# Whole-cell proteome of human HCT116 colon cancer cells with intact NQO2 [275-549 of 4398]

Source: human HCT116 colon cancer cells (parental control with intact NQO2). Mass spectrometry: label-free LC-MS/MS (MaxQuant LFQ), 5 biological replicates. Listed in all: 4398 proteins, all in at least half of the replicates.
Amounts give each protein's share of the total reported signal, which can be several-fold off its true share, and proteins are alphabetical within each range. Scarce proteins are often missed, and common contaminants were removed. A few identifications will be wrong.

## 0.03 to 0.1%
gene	name
ABCE1	ATP-binding cassette sub-family E member 1
ABHD10	Palmitoyl-protein thioesterase ABHD10, mitochondrial
ACACA	Acetyl-CoA carboxylase 1
ACADVL	Very long-chain specific acyl-CoA dehydrogenase, mitochondrial
ACAT1	Acetyl-CoA acetyltransferase, mitochondrial
ACSL5	Long-chain-fatty-acid--CoA ligase 5
ACTN1	Alpha-actinin-1
ADH5	Alcohol dehydrogenase class-3
ALDH18A1	Delta-1-pyrroline-5-carboxylate synthase
ALDH1A3	Retinaldehyde dehydrogenase 3
ALDOC	Fructose-bisphosphate aldolase C
ALYREF	THO complex subunit 4
ANP32A	Acidic leucine-rich nuclear phosphoprotein 32 family member A
ANXA6	Annexin A6
AP2B1	AP-2 complex subunit beta
APEX1	DNA repair nuclease/redox regulator APEX1
ARCN1	Coatomer subunit delta
ATP2A2	Sarcoplasmic/endoplasmic reticulum calcium ATPase 2
BSG	Basigin
BTF3	Transcription factor BTF3
BUB3	Mitotic checkpoint protein BUB3
BZW1	eIF5-mimic protein 2
CAD	Multifunctional protein CAD
CALU	Calumenin
CAND1	Cullin-associated NEDD8-dissociated protein 1
CAPN2	Calpain-2 catalytic subunit
CAPNS1	Calpain small subunit 1
CAPRIN1	Caprin-1
CAPZA1	F-actin-capping protein subunit alpha-1
CAPZB	F-actin-capping protein subunit beta
CAV1	Caveolin-1
CBX3	Chromobox protein homolog 3
CCAR2	Cell cycle and apoptosis regulator protein 2
CDC37	Hsp90 co-chaperone Cdc37
CHD4	Chromodomain-helicase-DNA-binding protein 4
CHORDC1	Cysteine and histidine-rich domain-containing protein 1
CKAP4	Cytoskeleton-associated protein 4
CNDP2	Cytosolic non-specific dipeptidase
CNN2	Calponin-2
COPA	Coatomer subunit alpha
COPB1	Coatomer subunit beta
COPB2	Coatomer subunit beta'
COPG1	Coatomer subunit gamma-1
COTL1	Coactosin-like protein
CPNE3	Copine-3
CROCC	Rootletin
CS	Citrate synthase, mitochondrial
CSDE1	Cold shock domain-containing protein E1
CSTB	Cystatin-B
CTNNB1	Catenin beta-1
CTNND1	Catenin delta-1
CTTN	Src substrate cortactin
CYB5B	Cytochrome b5 type B
CYCS	Cytochrome c
DARS1	Aspartate--tRNA ligase, cytoplasmic
DBN1	Drebrin
DDB1	DNA damage-binding protein 1
DDX17	Probable ATP-dependent RNA helicase DDX17
DDX46	Probable ATP-dependent RNA helicase DDX46
DDX6	Probable ATP-dependent RNA helicase DDX6
DHX15	ATP-dependent RNA helicase DHX15
DNAJA1	DnaJ homolog subfamily A member 1
EFTUD2	116 kDa U5 small nuclear ribonucleoprotein component
EIF2S1	Eukaryotic translation initiation factor 2 subunit 1
EIF2S2	Eukaryotic translation initiation factor 2 subunit 2
EIF3B	Eukaryotic translation initiation factor 3 subunit B
EIF3D	Eukaryotic translation initiation factor 3 subunit D
EIF3E	Eukaryotic translation initiation factor 3 subunit E
EIF3L	Eukaryotic translation initiation factor 3 subunit L
EIF4B	Eukaryotic translation initiation factor 4B
EIF5B	Eukaryotic translation initiation factor 5B
EIF6	Eukaryotic translation initiation factor 6
ELOB	Elongin-B
EPB41L2	Band 4.1-like protein 2
EPCAM	Epithelial cell adhesion molecule
EPPK1	Epiplakin
ESD	S-formylglutathione hydrolase
FEN1	Flap endonuclease 1
FUBP1	Far upstream element-binding protein 1
FUS	RNA-binding protein FUS
FXR1	RNA-binding protein FXR1
G3BP1	Ras GTPase-activating protein-binding protein 1
G6PD	Glucose-6-phosphate 1-dehydrogenase
GDI1	Rab GDP dissociation inhibitor alpha
GLG1	Golgi apparatus protein 1
GLO1	Lactoylglutathione lyase
GLUD1/GLUD2	Glutamate dehydrogenase 1, mitochondrial
GMPS	GMP synthase [glutamine-hydrolyzing]
GNB1	Guanine nucleotide-binding protein G(I)/G(S)/G(T) subunit beta-1
GOT2	Aspartate aminotransferase, mitochondrial
GPD2	Glycerol-3-phosphate dehydrogenase, mitochondrial
GSN	Gelsolin
GSR	Glutathione reductase, mitochondrial
GSTO1	Glutathione S-transferase omega-1
H1-0	Histone H1.0
H2BC21/H2BC11/H2BC3/…	Histone H2B type 2-E
HADHA	Trifunctional enzyme subunit alpha, mitochondrial
HDGF	Hepatoma-derived growth factor
HNRNPAB	Heterogeneous nuclear ribonucleoprotein A/B
HNRNPDL	Heterogeneous nuclear ribonucleoprotein D-like
HNRNPF	Heterogeneous nuclear ribonucleoprotein F
HSD17B4	Peroxisomal multifunctional enzyme type 2
HSPH1	Heat shock protein 105 kDa
HYOU1	Hypoxia up-regulated protein 1
IARS1	Isoleucine--tRNA ligase, cytoplasmic
IMMT	MICOS complex subunit MIC60
IPO7	Importin-7
ITGB1	Integrin beta-1
ITGB4	Integrin beta-4
JUP	Junction plakoglobin
KARS1	Lysine--tRNA ligase
KHDRBS1	KH domain-containing, RNA-binding, signal transduction-associated protein 1
KIF5B	Kinesin-1 heavy chain
KPNA2	Importin subunit alpha-1
LAP3	Cytosol aminopeptidase
LARS1	Leucine--tRNA ligase, cytoplasmic
LASP1	LIM and SH3 domain protein 1
LETM1	Mitochondrial proton/calcium exchanger protein
LONP1	Lon protease homolog, mitochondrial
LONRF3	LON peptidase N-terminal domain and RING finger protein 3
LRRC59	Leucine-rich repeat-containing protein 59
LRRFIP1	Leucine-rich repeat flightless-interacting protein 1
LTA4H	Leukotriene A-4 hydrolase
MACROH2A1	Core histone macro-H2A.1
MAGEB2	Melanoma-associated antigen B2
MARCKS	Myristoylated alanine-rich C-kinase substrate
MARS1	Methionine--tRNA ligase, cytoplasmic
MAT2A	S-adenosylmethionine synthase isoform type-2
MCM2	DNA replication licensing factor MCM2
MCM3	DNA replication licensing factor MCM3
MCM4	DNA replication licensing factor MCM4
MCM5	DNA replication licensing factor MCM5
MCM6	DNA replication licensing factor MCM6
MCM7	DNA replication licensing factor MCM7
MDH1	Malate dehydrogenase, cytoplasmic
MIF	Macrophage migration inhibitory factor
MTHFD1	C-1-tetrahydrofolate synthase, cytoplasmic
MVP	Major vault protein
MYL12A/MYL12B	Myosin regulatory light chain 12A
MYO1C	Unconventional myosin-Ic
NAA15	N-alpha-acetyltransferase 15, NatA auxiliary subunit
NACA	Nascent polypeptide-associated complex subunit alpha
NAMPT	Nicotinamide phosphoribosyltransferase
NAP1L1	Nucleosome assembly protein 1-like 1
NAP1L4	Nucleosome assembly protein 1-like 4
NARS1	Asparagine--tRNA ligase, cytoplasmic
NASP	Nuclear autoantigenic sperm protein
NAT10	RNA cytidine acetyltransferase
NDRG1	Protein NDRG1
NME1	Nucleoside diphosphate kinase A
NOLC1	Nucleolar and coiled-body phosphoprotein 1
NOP56	Nucleolar protein 56
NOP58	Nucleolar protein 58
NUMA1	Nuclear mitotic apparatus protein 1
OAT	Ornithine aminotransferase, mitochondrial
OLA1	Obg-like ATPase 1
PCBP2	Poly(rC)-binding protein 2
PDIA6	Protein disulfide-isomerase A6
PGD	6-phosphogluconate dehydrogenase, decarboxylating
PHB1	Prohibitin 1
PPM1G	Protein phosphatase 1G
PPP1CA	Serine/threonine-protein phosphatase PP1-alpha catalytic subunit
PRMT1	Protein arginine N-methyltransferase 1
PRPF19	Pre-mRNA-processing factor 19
PSMA1	Proteasome subunit alpha type-1
PSMA2	Proteasome subunit alpha type-2
PSMA4	Proteasome subunit alpha type-4
PSMA5	Proteasome subunit alpha type-5
PSMA6	Proteasome subunit alpha type-6
PSMA7	Proteasome subunit alpha type-7
PSMB5	Proteasome subunit beta type-5
PSMC1	26S proteasome regulatory subunit 4
PSMC3	26S proteasome regulatory subunit 6A
PSMC4	26S proteasome regulatory subunit 6B
PSMC5	26S proteasome regulatory subunit 8
PSMD1	26S proteasome non-ATPase regulatory subunit 1
PSMD11	26S proteasome non-ATPase regulatory subunit 11
PSMD12	26S proteasome non-ATPase regulatory subunit 12
PSMD13	26S proteasome non-ATPase regulatory subunit 13
PSMD3	26S proteasome non-ATPase regulatory subunit 3
PTGES3	Prostaglandin E synthase 3
PUF60	Poly(U)-binding-splicing factor PUF60
PYGL	Glycogen phosphorylase, liver form
QARS1	Glutamine--tRNA ligase
RAB11B/RAB11A	Ras-related protein Rab-11B
RAB1B	Ras-related protein Rab-1B
RAB6A	Ras-related protein Rab-6A
RAB7A	Ras-related protein Rab-7a
RAD23B	UV excision repair protein RAD23 homolog B
RANBP1	Ran-specific GTPase-activating protein
RANBP2	E3 SUMO-protein ligase RanBP2
RARS1	Arginine--tRNA ligase, cytoplasmic
RBBP7	Histone-binding protein RBBP7
RBM14	RNA-binding protein 14
RCC1	Regulator of chromosome condensation
RNH1	Ribonuclease inhibitor
RPL13A	Large ribosomal subunit protein uL13
RPL14	Large ribosomal subunit protein eL14
RPL17	Large ribosomal subunit protein uL22
RPL22	Large ribosomal subunit protein eL22
RPL23	Large ribosomal subunit protein uL14
RPL24	Large ribosomal subunit protein eL24
RPL26/RPL26L1	Large ribosomal subunit protein uL24
RPL30	Large ribosomal subunit protein eL30
RPL32	Large ribosomal subunit protein eL32
RPL35	Large ribosomal subunit protein uL29
RPL9	Large ribosomal subunit protein uL6
RPN1	Dolichyl-diphosphooligosaccharide--protein glycosyltransferase subunit 1
RPN2	Dolichyl-diphosphooligosaccharide--protein glycosyltransferase subunit 2
RPS12	Small ribosomal subunit protein eS12
RPS14	Small ribosomal subunit protein uS11
RPS16	Small ribosomal subunit protein uS9
RPS19	Small ribosomal subunit protein eS19
RPS20	Small ribosomal subunit protein uS10
RPS21	Small ribosomal subunit protein eS21
RPS25	Small ribosomal subunit protein eS25
RPS27L	Ribosomal protein eS27-like
RPS5	Small ribosomal subunit protein uS7
RRM1	Ribonucleoside-diphosphate reductase large subunit
RSL1D1	Ribosomal L1 domain-containing protein 1
SAFB	Scaffold attachment factor B1
SARS1	Serine--tRNA ligase, cytoplasmic
SEPTIN7	Septin-7
SERPINB5	Serpin B5
SF3A1	Splicing factor 3A subunit 1
SF3B2	Splicing factor 3B subunit 2
SF3B3	Splicing factor 3B subunit 3
SFN	14-3-3 protein sigma
SHMT2	Serine hydroxymethyltransferase, mitochondrial
SKP1	S-phase kinase-associated protein 1
SLC16A3	Monocarboxylate transporter 4
SND1	Staphylococcal nuclease domain-containing protein 1
SNRPD1	Small nuclear ribonucleoprotein Sm D1
SNRPD2	Small nuclear ribonucleoprotein Sm D2
SRRM2	Serine/arginine repetitive matrix protein 2
SRRT	Serrate RNA effector molecule homolog
SRSF1	Serine/arginine-rich splicing factor 1
SRSF2	Serine/arginine-rich splicing factor 2
SRSF3	Serine/arginine-rich splicing factor 3
SSB	Lupus La protein
SSRP1	FACT complex subunit SSRP1
STMN1	Stathmin
STOML2	Stomatin-like protein 2, mitochondrial
SUGT1	Protein SGT1 homolog
TAF15	TATA-binding protein-associated factor 2N
TALDO1	Transaldolase
TARDBP	TAR DNA-binding protein 43
TARS1	Threonine--tRNA ligase 1, cytoplasmic
TES	Testin
THRAP3	Thyroid hormone receptor-associated protein 3
TMPO	Lamina-associated polypeptide 2, isoform alpha
TPR	Nucleoprotein TPR
TUBB6	Tubulin beta-6 chain
TUBB8/TUBB8B	Tubulin beta-8 chain
TXNDC5	Thioredoxin domain-containing protein 5
TXNL1	Thioredoxin-like protein 1
TXNRD1	Thioredoxin reductase 1, cytoplasmic
U2AF2	Splicing factor U2AF 65 kDa subunit
UBE2L3	Ubiquitin-conjugating enzyme E2 L3
UBE2N	Ubiquitin-conjugating enzyme E2 N
UBQLN1	Ubiquilin-1
UGDH	UDP-glucose 6-dehydrogenase
UPF1	Regulator of nonsense transcripts 1
UQCRC1	Cytochrome b-c1 complex subunit 1, mitochondrial
UQCRC2	Cytochrome b-c1 complex subunit 2, mitochondrial
USO1	General vesicular transport factor p115
USP5	Ubiquitin carboxyl-terminal hydrolase 5
USP7	Ubiquitin carboxyl-terminal hydrolase 7
VAPA	Vesicle-associated membrane protein-associated protein A
VPS35	Vacuolar protein sorting-associated protein 35
XPO1	Exportin-1
YARS1	Tyrosine--tRNA ligase, cytoplasmic
YBX3	Y-box-binding protein 3
YWHAH	14-3-3 protein eta
ZYX	Zyxin